Title: EGFP-Irgm2 versus GFP-only anti-GFP pull-downs from interferon gamma-primed, Salmonella-infected mouse macrophages

Immortalized mouse bone marrow-derived macrophages carrying GFP-tagged Irgm2 or GFP alone were primed with interferon gamma and then infected with Salmonella Typhimurium. GFP-containing complexes were captured on an anti-GFP nanobody resin. Irgm2 is an interferon-inducible immunity-related GTPase involved in cell-autonomous defence against intracellular bacteria, and the GFP-only pull-down controls for proteins that bind the tag or the beads.

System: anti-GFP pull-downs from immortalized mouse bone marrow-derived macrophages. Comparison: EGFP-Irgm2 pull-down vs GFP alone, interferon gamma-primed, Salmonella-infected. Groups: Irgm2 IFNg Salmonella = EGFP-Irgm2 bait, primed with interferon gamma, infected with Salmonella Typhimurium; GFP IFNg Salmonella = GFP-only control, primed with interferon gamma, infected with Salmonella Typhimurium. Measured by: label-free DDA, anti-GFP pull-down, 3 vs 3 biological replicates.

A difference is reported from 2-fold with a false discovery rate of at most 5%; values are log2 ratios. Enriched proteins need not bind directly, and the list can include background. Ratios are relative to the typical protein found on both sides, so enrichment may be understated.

Of 3414 proteins tested, 1 was enriched.

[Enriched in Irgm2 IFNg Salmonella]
Irgm2 Immunity-related GTPase family M protein 2: +6.8, 3/3 agree

The bait, Irgm2, is clearly enriched over the GFP-only control. No other protein passed the enrichment threshold during infection, though weaker or transient partners may have been missed.